Title: LOC100809730 (Beta-adaptin-like protein), Glycine max

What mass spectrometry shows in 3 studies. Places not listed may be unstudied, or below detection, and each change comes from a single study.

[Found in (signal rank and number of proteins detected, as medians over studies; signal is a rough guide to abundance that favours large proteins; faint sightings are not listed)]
- seed | no. 1400 of 3500 (1 study)
- root | no. 2000 of 5500 (1 study)
- alternative protein food | no. 2400 of 4300 (1 study)